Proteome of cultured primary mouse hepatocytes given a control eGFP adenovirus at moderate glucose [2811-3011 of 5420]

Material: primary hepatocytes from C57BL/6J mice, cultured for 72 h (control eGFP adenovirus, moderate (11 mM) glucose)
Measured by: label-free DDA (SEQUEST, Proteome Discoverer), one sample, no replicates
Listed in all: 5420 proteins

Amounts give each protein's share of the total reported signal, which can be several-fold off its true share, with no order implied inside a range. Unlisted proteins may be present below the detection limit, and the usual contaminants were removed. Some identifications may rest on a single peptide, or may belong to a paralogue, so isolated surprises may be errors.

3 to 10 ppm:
gene	name
Acot2	Acyl-coenzyme A thioesterase 2, mitochondrial
Actbl2	Beta-actin-like protein 2
Adam7	Disintegrin and metalloproteinase domain-containing protein 7
Ahsg	Alpha-2-HS-glycoprotein
Akr1c21	Aldo-keto reductase family 1 member C21
Alkbh7	Alpha-ketoglutarate-dependent dioxygenase alkB homolog 7, mitochondrial
Ap3s1	AP-3 complex subunit sigma-1
Apoa2	Apolipoprotein A-II
Arfgap3	ADP-ribosylation factor GTPase-activating protein 3
Arfgef1	Brefeldin A-inhibited guanine nucleotide-exchange protein 1
Arhgap1	Rho GTPase activating protein 1
Atp2b1	Plasma membrane calcium-transporting ATPase 1
Atp6ap1	V-type proton ATPase subunit S1
Aurkaip1	Small ribosomal subunit protein mS38
B3gat3	Galactosylgalactosylxylosylprotein 3-beta-glucuronosyltransferase 3
Cd1d1	CD1d1 antigen
Cds2	Phosphatidate cytidylyltransferase 2
Cep170	Centrosomal protein of 170 kDa
Ces1c	Carboxylesterase 1C
Ces2f	Carboxylic ester hydrolase
Cfh	Complement factor H
Chmp1a	Charged multivesicular body protein 1a
Ciao1	Probable cytosolic iron-sulfur protein assembly protein CIAO1
Ckap5	Cytoskeleton-associated protein 5
Cldn3	Claudin-3
Cnpy3	Protein canopy homolog 3
Col1a1	Collagen alpha-1(I) chain
Coq8b	Coenzyme Q8B
Cpq	Carboxypeptidase Q
Cpsf7	Cleavage and polyadenylation specificity factor subunit 7
Csk	Tyrosine-protein kinase CSK
Csnk1d	Casein kinase I isoform delta
Cul4b	Cullin-4B
Dag1	Dystroglycan 1
Dctn3	Dynactin subunit 3
Dctn4	Dynactin subunit 4
Dhrs13	Dehydrogenase/reductase SDR family member 13
Dhx58	ATP-dependent RNA helicase DHX58
Dis3l2	DIS3-like exonuclease 2
Dnm3	Dynamin-2
Eif2d	Eukaryotic translation initiation factor 2D
Erg28	Ergosterol biosynthetic protein 28 homolog
Ergic3	Endoplasmic reticulum-Golgi intermediate compartment protein 3
Exosc5	Exosome complex component RRP46
Exosc6	Exosome complex component MTR3
Exosc9	Exosome complex component RRP45
Fam114a1	Protein Noxp20
Fam114a2	Protein FAM114A2
Fam91a1	Protein FAM91A1
Fars2	phenylalanine--tRNA ligase
Fbxo30	F-box only protein 30
Fcho2	F-BAR domain only protein 2
Fn3krp	Ketosamine-3-kinase
Fnbp1l	Formin-binding protein 1-like
Fxr2	FMR1 autosomal homolog 2
Gigyf2	GRB10-interacting GYF protein 2
Gjb1	Gap junction beta-1 protein
Gla	Alpha-galactosidase
Gm20730	Predicted gene, 20730
Gprc5a	G protein-coupled receptor, family C, group 5, member A
Gstp3	Glutathione S-transferase
H1-5	Histone H1.5
Hdgfl2	Hepatoma-derived growth factor-related protein 2
Hebp1	Heme-binding protein 1
Hexb	Beta-hexosaminidase subunit beta
Hmgn5	High mobility group nucleosome-binding domain-containing protein 5
Hnrnpr	Heterogeneous nuclear ribonucleoprotein Q
Ifi207	Interferon activated gene 207
Ifi35	Interferon-induced 35 kDa protein homolog
Ik	Protein Red
Ilvbl	2-hydroxyacyl-CoA lyase 2
Isg15	Ubiquitin-like protein ISG15
Isoc2b	Isochorismatase domain-containing protein 2B
Itih3	Inter-alpha-trypsin inhibitor heavy chain H3
Itpr3	Inositol 1,4,5-trisphosphate-gated calcium channel ITPR3
Itsn2	Intersectin 2
L3hypdh	Trans-L-3-hydroxyproline dehydratase
Lamtor1	Ragulator complex protein LAMTOR1
Ldlr	Low-density lipoprotein receptor
Lmo7	LIM domain only 7
Mal2	Protein MAL2
Map1s	Microtubule-associated protein 1S
Map2k4	Dual specificity mitogen-activated protein kinase kinase 4
Mcm7	DNA replication licensing factor MCM7
Mcmbp	Mini-chromosome maintenance complex-binding protein
Micos13	MICOS complex subunit MIC13
Mocs2	Molybdopterin synthase sulfur carrier subunit
Mocs3	Adenylyltransferase and sulfurtransferase MOCS3
Morf4l2	Mortality factor 4-like protein 2
Mrpl12	Large ribosomal subunit protein bL12m
Mrpl20	Large ribosomal subunit protein bL20m
Mrpl33	Large ribosomal subunit protein bL33m
Mrpl49	Large ribosomal subunit protein mL49
Mrps17	Small ribosomal subunit protein uS17m
Mrps18a	Large ribosomal subunit protein mL66
Mtnd4	NADH-ubiquinone oxidoreductase chain 4
Mug2	Murinoglobulin-2
Nadk	NAD kinase
Nanp	N-acylneuraminate-9-phosphatase
Ndufaf3	NADH dehydrogenase [ubiquinone] 1 alpha subcomplex assembly factor 3
Ndufaf4	NADH dehydrogenase [ubiquinone] 1 alpha subcomplex assembly factor 4
Nemf	Ribosome quality control complex subunit NEMF
Neu1	Sialidase-1
Nhlrc3	NHL repeat-containing protein 3
Ntmt1	N-terminal Xaa-Pro-Lys N-methyltransferase 1
Nudcd2	NudC domain-containing protein 2
Nup107	Nuclear pore complex protein Nup107
Nup85	Nuclear pore complex protein Nup85
Optn	Optineurin
Osbpl9	Oxysterol-binding protein
Otulin	Ubiquitin thioesterase otulin
P4ha1	Prolyl 4-hydroxylase subunit alpha-1
Palmd	Palmdelphin
Parp10	Protein mono-ADP-ribosyltransferase PARP10
Pdcd10	Programmed cell death protein 10
Pdcd4	Programmed cell death protein 4
Pdk2	[Pyruvate dehydrogenase (acetyl-transferring)] kinase isozyme 2, mitochondrial
Pds5b	PDS5 cohesin associated factor B
Pfdn4	Prefoldin subunit 4
Phactr4	Phosphatase and actin regulator 4
Phykpl	5-phosphohydroxy-L-lysine phospho-lyase
Plekhf2	Pleckstrin homology domain-containing family F member 2
Ppp1r21	Protein phosphatase 1 regulatory subunit 21
Ppp3ca	Protein phosphatase 3 catalytic subunit alpha
Ppp6r1	Serine/threonine-protein phosphatase 6 regulatory subunit 1
Prkab1	5'-AMP-activated protein kinase subunit beta-1
Prkra	Interferon-inducible double-stranded RNA-dependent protein kinase activator A
Prpf3	U4/U6 small nuclear ribonucleoprotein Prp3
Prpf38b	Pre-mRNA-splicing factor 38B
Prpf4	U4/U6 small nuclear ribonucleoprotein Prp4
Psmb9	Proteasome subunit beta
Psmg2	Proteasome assembly chaperone 2
Ptgr1	Prostaglandin reductase 1
Ptpa	Serine/threonine-protein phosphatase 2A activator
Ptpn2	Tyrosine-protein phosphatase non-receptor type 2
Ptrh1	Probable peptidyl-tRNA hydrolase
Rab32	Ras-related protein Rab-32
Rab35	Ras-related protein Rab-35
Rab5a	Ras-related protein Rab-5A
Rabgap1	Rab GTPase-activating protein 1
Rap2c	Ras-related protein Rap-2c
Rbm12	RNA-binding protein 12
Rbx1	E3 ubiquitin-protein ligase RBX1
Rdh13	Retinol dehydrogenase 13
Rexo2	Oligoribonuclease, mitochondrial
Rheb	GTP-binding protein Rheb
Ripk1	Receptor-interacting serine/threonine-protein kinase 1
Rnf114	E3 ubiquitin-protein ligase RNF114
Rpe	Ribulose-phosphate 3-epimerase
Rpf2	Ribosome production factor 2 homolog
Rpia	Ribose-5-phosphate isomerase
Rplp1	Large ribosomal subunit protein P1
RtcA	RNA 3'-terminal phosphate cyclase
S100a1	Protein S100-A1
Safb2	Scaffold attachment factor B2
Sart1	U4/U6.U5 tri-snRNP-associated protein 1
Scamp3	Secretory carrier-associated membrane protein
Sccpdh	Saccharopine dehydrogenase-like oxidoreductase
Sdcbp	Syntenin-1
Sec62	Translocation protein SEC62
Selenof	Selenoprotein F
Septin10	Septin
Shc1	SHC-transforming protein 1
Sirt3	NAD-dependent protein deacetylase sirtuin-3
Skic2	Superkiller complex protein 2
Slc26a1	Solute carrier family 26 (sulfate transporter), member 1
Slc31a1	High affinity copper uptake protein 1
Smap2	Stromal membrane-associated protein 2
Smc3	Structural maintenance of chromosomes protein 3
Snrpb2	U2 small nuclear ribonucleoprotein B''
Snta1	Alpha-1-syntrophin
Snx27	Sorting nexin-27
Snx7	Sorting nexin 7
Srsf11	Serine and arginine-rich splicing factor 11
Srsf5	Serine/arginine-rich splicing factor 5
Stk38l	Serine/threonine-protein kinase 38-like
Sult5a1	Sulfotransferase
Swap70	Switch-associated protein 70
Tbl3	Transducin beta-like protein 3
Tefm	Transcription elongation factor, mitochondrial
Thtpa	Thiamine-triphosphatase
Timm8a1	Mitochondrial import inner membrane translocase subunit Tim8 A
Tmem120a	Transmembrane protein 120A
Tmem205	Transmembrane protein 205
Tnks1bp1	182 kDa tankyrase-1-binding protein
Tomm22	Mitochondrial import receptor subunit TOM22 homolog
Tor2a	Torsin-2A
Tram1	Translocating chain-associated membrane protein 1
Trappc4	Trafficking protein particle complex subunit 4
Trip10	Cdc42-interacting protein 4
Trmt2a	tRNA (uracil-5-)-methyltransferase homolog A
Tubg1	Tubulin gamma-1 chain
Ube2j1	Ubiquitin-conjugating enzyme E2 J1
Ubl5	Ubiquitin-like protein 5
Uckl1	Uridine-cytidine kinase-like 1
Upp1	Uridine phosphorylase 1
Uqcc1	Ubiquinol-cytochrome c reductase complex assembly factor 1
Vta1	Vacuolar protein sorting-associated protein VTA1 homolog
Wdr77	Methylosome protein WDR77
Zfp326	DBIRD complex subunit ZNF326
Zranb2	Zinc finger Ran-binding domain-containing protein 2